**Rhizobium favelukesii Uncharacterized protein (yeaG) [W6RNS2]**

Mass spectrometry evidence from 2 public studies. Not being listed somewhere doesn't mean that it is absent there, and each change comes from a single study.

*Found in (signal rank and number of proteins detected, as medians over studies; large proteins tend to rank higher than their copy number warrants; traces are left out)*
  cultured cells: #1100 of 3300 (1 study)

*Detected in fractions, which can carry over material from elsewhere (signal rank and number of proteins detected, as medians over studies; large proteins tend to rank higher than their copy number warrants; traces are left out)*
  cultured cells, membranes: #170 of 2800 (1 study)
  cultured cells, cytosol: #270 of 1800 (1 study)